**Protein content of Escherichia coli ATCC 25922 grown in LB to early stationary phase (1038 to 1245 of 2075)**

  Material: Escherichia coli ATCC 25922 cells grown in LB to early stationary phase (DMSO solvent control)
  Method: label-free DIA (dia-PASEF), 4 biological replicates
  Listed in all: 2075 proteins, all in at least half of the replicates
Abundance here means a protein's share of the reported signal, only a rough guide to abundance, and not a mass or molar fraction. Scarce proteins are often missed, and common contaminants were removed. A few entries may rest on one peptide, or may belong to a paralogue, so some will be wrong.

Guanylate kinase (gmk): 100 ppm; HTH-type transcriptional regulator UidR (uidR): 100 ppm; Protein YihD (yihD): 100 ppm; DNA ligase (ligA): 100 ppm; Penicillin-insensitive murein endopeptidase (mepA): 100 ppm; Hydrogenase-2 operon protein HybA (hybA): 100 ppm; tRNA threonylcarbamoyladenosine biosynthesis protein TsaE (tsaE): 100 ppm; Lipoprotein-releasing system ATP-binding protein LolD (lolD): 100 ppm; RutC family protein YoaB (yoaB): 100 ppm.
Uncharacterized oxidoreductase YhhX (yhhX): 100 ppm; Ribosomal large subunit pseudouridine synthase B (rluB): 100 ppm; 3-dehydroquinate dehydratase (aroD): 100 ppm; Stringent starvation protein B (sspB): 100 ppm; UDP-N-acetylmuramoylalanine--D-glutamate ligase (murD): 100 ppm; Peptide chain release factor RF1 (prfA): 100 ppm; Lipoprotein 28 (nlpA): 100 ppm; Chaperone protein FimC (fimC): 100 ppm; Altronate dehydratase (uxaA): 100 ppm.
UPF0301 protein YqgE (yqgE): 100 ppm; Dihydroneopterin aldolase (folB): 99 ppm; Formate dehydrogenase, nitrate-inducible, iron-sulfur subunit (fdnH): 99 ppm; 3-octaprenyl-4-hydroxybenzoate carboxy-lyase (ubiD): 99 ppm; Lactoylglutathione lyase (gloA): 99 ppm; N(4)-acetylcytidine amidohydrolase (yqfB): 98 ppm; Uncharacterized protein YjeI (yjeI): 98 ppm; Bifunctional glutamine synthetase adenylyltransferase/adenylyl-removing enzyme (glnE): 98 ppm; Acyl-CoA thioester hydrolase YbgC (ybgC): 98 ppm.
N-acetylgalactosamine-specific phosphotransferase enzyme IIB component 2 (agaV): 98 ppm; Bifunctional chorismate mutase/prephenate dehydratase (pheA): 98 ppm; Glycerol-3-phosphate transporter (glpT): 98 ppm; S-adenosylmethionine decarboxylase proenzyme (speD): 98 ppm; Uncharacterized protein YeaO (yeaO): 97 ppm; Outer-membrane lipoprotein LolB (lolB): 97 ppm; Deferrochelatase (efeB): 97 ppm; tRNA U34 carboxymethyltransferase (cmoB): 97 ppm; UPF0053 protein YegH (yegH): 97 ppm.
DNA-binding transcriptional dual regulator NagC (nagC): 97 ppm; UDP-4-amino-4-deoxy-L-arabinose--oxoglutarate aminotransferase (arnB): 97 ppm; NAD-dependent dihydropyrimidine dehydrogenase subunit PreA (preA): 96 ppm; tRNA pseudouridine synthase B (truB): 96 ppm; 1-(5-phosphoribosyl)-5-[(5-phosphoribosylamino)methylideneamino] imidazole-4-carboxamide isomerase (hisA): 96 ppm; Uncharacterized protein YjjI (yjjI): 96 ppm; Dihydroxy-acid dehydratase (ilvD): 96 ppm; Ribosomal RNA small subunit methyltransferase D (rsmD): 96 ppm; Dipeptidyl carboxypeptidase (dcp): 96 ppm.
Probable HTH-type transcriptional regulator YhaJ (yhaJ): 95 ppm; Ribosomal small subunit pseudouridine synthase A (rsuA): 95 ppm; Histidine biosynthesis bifunctional protein HisB (hisB): 95 ppm; Putative N-acetylmannosamine-6-phosphate 2-epimerase (nanE): 95 ppm; Probable anaerobic dimethyl sulfoxide reductase chain YnfG (ynfG): 95 ppm; Bifunctional riboflavin kinase/FMN adenylyltransferase (ribF): 95 ppm; Galactonate operon transcriptional repressor (dgoR): 94 ppm; Alpha-2-macroglobulin (yfhM): 94 ppm; Anaerobic C4-dicarboxylate transporter DcuC (dcuC): 94 ppm.
3-keto-L-gulonate-6-phosphate decarboxylase UlaD (ulaD): 94 ppm; Translocation and assembly module subunit TamB (tamB): 94 ppm; Protein YiiM (yiiM): 94 ppm; Putative oxidoreductase YceM (yceM): 94 ppm; UDP-N-acetylmuramoyl-L-alanyl-D-glutamate--2,6-diaminopimelate ligase (murE): 94 ppm; RNA-binding protein Hfq (hfq): 94 ppm; Uracil-DNA glycosylase (ung): 93 ppm; Trehalose-6-phosphate hydrolase (treC): 93 ppm; UDP-N-acetylmuramate--L-alanine ligase (murC): 93 ppm.
UDP-3-O-(3-hydroxymyristoyl)glucosamine N-acyltransferase (lpxD): 93 ppm; Chaperedoxin (cnoX): 93 ppm; Uncharacterized protein YcbJ (ycbJ): 93 ppm; Respiratory nitrate reductase 1 alpha chain (narG): 93 ppm; HTH-type transcriptional repressor PurR (purR): 93 ppm; Periplasmic beta-glucosidase (bglX): 92 ppm; Dihydrofolate synthase/folylpolyglutamate synthase (folC): 92 ppm; Prophage lipoprotein Bor homolog (borD): 92 ppm; Replication-associated recombination protein A (rarA): 92 ppm.
Protein YhjJ (yhjJ): 92 ppm; DNA-binding transcriptional activator EvgA (evgA): 92 ppm; Potassium binding protein Kbp (kbp): 92 ppm; Signal transduction histidine-protein kinase BaeS (baeS): 92 ppm; Small-conductance mechanosensitive channel (mscS): 92 ppm; UvrABC system protein A (uvrA): 92 ppm; Ribosome hibernation promoting factor (hpf): 91 ppm; Adenine phosphoribosyltransferase (apt): 91 ppm; Uncharacterized protein YehS (yehS): 91 ppm.
Putative pre-16S rRNA nuclease (yqgF): 91 ppm; Ribosomal large subunit pseudouridine synthase C (rluC): 91 ppm; Mlc titration factor A (mtfA): 91 ppm; Oxaloacetate tautomerase YcgM (ycgM): 91 ppm; Exu regulon transcriptional regulator (exuR): 90 ppm; PEP-dependent dihydroxyacetone kinase, phosphoryl donor subunit DhaM (dhaM): 90 ppm; Protein YoeA (yoeA): 90 ppm; Sulfate-binding protein (sbp): 90 ppm; PEP-dependent dihydroxyacetone kinase, dihydroxyacetone-binding subunit DhaK (dhaK): 89 ppm.
dITP/XTP pyrophosphatase (rdgB): 89 ppm; Oxidoreductase YdhF (ydhF): 89 ppm; Protease 7 (ompT): 89 ppm; Gamma-glutamylcyclotransferase family protein YtfP (ytfP): 89 ppm; HTH-type transcriptional repressor CsqR (csqR): 89 ppm; N5-carboxyaminoimidazole ribonucleotide mutase (purE): 89 ppm; Inhibitor of g-type lysozyme (pliG): 88 ppm; Uncharacterized protein YggT (yggT): 88 ppm; Cell division protein FtsP (ftsP): 88 ppm.
Putative ABC transporter arginine-binding protein 2 (artI): 87 ppm; D-2-hydroxyglutarate dehydrogenase (ydiJ): 87 ppm; Cytochrome c-type biogenesis protein CcmH (ccmH): 87 ppm; HTH-type transcriptional repressor AllR (allR): 87 ppm; UPF0053 inner membrane protein YoaE (yoaE): 87 ppm; Anhydro-N-acetylmuramic acid kinase (anmK): 87 ppm; N-acetyl-D-glucosamine kinase (nagK): 87 ppm; UPF0352 protein YejL (yejL): 87 ppm; Chromosomal replication initiator protein DnaA (dnaA): 86 ppm.
HTH-type transcriptional regulator UlaR (ulaR): 86 ppm; O-acetyl-ADP-ribose deacetylase (ymdB): 86 ppm; Pyridoxal phosphate phosphatase YigL (yigL): 86 ppm; Cyclopropane-fatty-acyl-phospholipid synthase (cfa): 85 ppm; Probable hypoxanthine oxidase XdhD (xdhD): 85 ppm; Inducible ornithine decarboxylase (speF): 85 ppm; Altronate oxidoreductase (uxaB): 85 ppm; Farnesyl diphosphate synthase (ispA): 85 ppm; Betaine aldehyde dehydrogenase (betB): 85 ppm.
Nucleoid-associated protein YejK (yejK): 84 ppm; HTH-type transcriptional dual regulator CecR (cecR): 84 ppm; Queuine tRNA-ribosyltransferase (tgt): 84 ppm; Phosphoribosylglycinamide formyltransferase (purN): 84 ppm; ECF RNA polymerase sigma-E factor (rpoE): 84 ppm; Tryptophan-specific transport protein (mtr): 84 ppm; Glutathione/L-cysteine transport system ATP-binding/permease protein CydC (cydC): 84 ppm; Arabinose operon regulatory protein (araC): 83 ppm; Uncharacterized metal-dependent hydrolase YcfH (ycfH): 83 ppm.
Cell division ATP-binding protein FtsE (ftsE): 83 ppm; Peptidyl-lysine N-acetyltransferase PatZ (patZ): 83 ppm; Succinyl-diaminopimelate desuccinylase (dapE): 82 ppm; Uncharacterized HTH-type transcriptional regulator YdjF (ydjF): 82 ppm; Probable ATP-dependent transporter SufC (sufC): 82 ppm; DNA-binding transcriptional dual regulator ModE (modE): 82 ppm; Ribosomal-protein-serine acetyltransferase (rimL): 81 ppm; dTDP-4-amino-4,6-dideoxygalactose transaminase (wecE): 81 ppm; Ribosomal silencing factor RsfS (rsfS): 81 ppm.
Transcriptional regulator MntR (mntR): 81 ppm; Nitrite reductase (NADH) large subunit (nirB): 81 ppm; Ferrichrome outer membrane transporter/phage receptor (fhuA): 81 ppm; Uncharacterized HTH-type transcriptional regulator YddM (yddM): 81 ppm; Na(+)/H(+) antiporter NhaB (nhaB): 81 ppm; High frequency lysogenization protein HflD (hflD): 80 ppm; Ribosomal RNA large subunit methyltransferase M (rlmM): 80 ppm; Cystathionine gamma-synthase (metB): 80 ppm; Probable lipoprotein YiaD (yiaD): 80 ppm.
ATP-binding protein Uup (uup): 80 ppm; AsmA family protein YicH (yicH): 80 ppm; Probable phosphoribulokinase (prkB): 80 ppm; Intermembrane phospholipid transport system binding protein MlaC (mlaC): 80 ppm; Glucans biosynthesis glucosyltransferase H (mdoH): 80 ppm; L-serine dehydratase 2 (sdaB): 80 ppm; RNase adapter protein RapZ (rapZ): 79 ppm; Ubiquinone biosynthesis O-methyltransferase (ubiG): 79 ppm; DNA translocase FtsK (ftsK): 79 ppm.
ATP-dependent RNA helicase DbpA (dbpA): 79 ppm; Uncharacterized protein YaiW (yaiW): 79 ppm; UDP-N-acetyl-D-mannosamine dehydrogenase (wecC): 79 ppm; DNA helicase IV (helD): 79 ppm; Probable ATP-binding protein YbiT (ybiT): 78 ppm; Ribosomal RNA small subunit methyltransferase E (rsmE): 78 ppm; Methyl-accepting chemotaxis protein II (tar): 78 ppm; GTPase Era (era): 78 ppm; Curved DNA-binding protein (cbpA): 78 ppm.
Phosphoserine phosphatase (serB): 77 ppm; S-formylglutathione hydrolase FrmB (frmB): 77 ppm; Glycolate oxidase subunit GlcE (glcE): 77 ppm; DNA-binding transcriptional regulator NtrC (glnG): 77 ppm; Periplasmic murein peptide-binding protein MppA (mppA): 77 ppm; 2-dehydro-3-deoxygluconokinase (kdgK): 77 ppm; L-cystine transport system permease protein TcyL (tcyL): 76 ppm; Met repressor (metJ): 76 ppm; Uncharacterized chaperone protein YegD (yegD): 76 ppm.
Guanine deaminase (guaD): 76 ppm; Uncharacterized protein YfeC (yfeC): 75 ppm; 2-octaprenylphenol hydroxylase (ubiI): 75 ppm; DNA-binding transcriptional repressor Mlc (mlc): 75 ppm; Octaprenyl diphosphate synthase (ispB): 75 ppm; Type II NADH:quinone oxidoreductase (ndh): 75 ppm; Inosine/xanthosine triphosphatase (yjjX): 75 ppm; Uncharacterized protein YiaF (yiaF): 74 ppm; Phosphate-binding protein PstS (pstS): 74 ppm.
Probable Ni/Fe-hydrogenase 2 b-type cytochrome subunit (hybB): 73 ppm; Probable HTH-type transcriptional regulator LrhA (lrhA): 73 ppm; Hydrogenase maturation factor HypD (hypD): 73 ppm; Inner membrane transport protein YajR (yajR): 73 ppm; Hydroxyacylglutathione hydrolase GloC (gloC): 73 ppm; Transcriptional regulator YqjI (yqjI): 72 ppm; Phosphatidylserine decarboxylase proenzyme (psd): 71 ppm; D-xylose-binding periplasmic protein (xylF): 71 ppm; Alanine racemase, catabolic (dadX): 71 ppm.
Protein CreA (creA): 71 ppm; D-serine/D-alanine/glycine transporter (cycA): 71 ppm; HTH-type transcriptional regulator GntR (gntR): 71 ppm; DNA repair protein RadA (radA): 71 ppm; D-erythrose-4-phosphate dehydrogenase (epd): 71 ppm; Histidinol dehydrogenase (hisD): 71 ppm; Transcriptional regulatory protein BtsR (btsR): 71 ppm; Large ribosomal subunit protein bL35 (rpmI): 70 ppm; Phosphate-specific transport system accessory protein PhoU (phoU): 70 ppm.
HTH-type transcriptional regulator TdcA (tdcA): 70 ppm; Uncharacterized protein YdiH (ydiH): 70 ppm; Cell division protein FtsX (ftsX): 70 ppm; Sensor protein KdpD (kdpD): 70 ppm; Putative galactitol utilization operon repressor (gatR): 70 ppm; Cytidine deaminase (cdd): 69 ppm; 23S rRNA (uracil(747)-C(5))-methyltransferase RlmC (rlmC): 69 ppm; Uncharacterized HTH-type transcriptional regulator YafC (yafC): 69 ppm; Uncharacterized protein YpfJ (ypfJ): 69 ppm.
Intermembrane phospholipid transport system binding protein MlaB (mlaB): 69 ppm.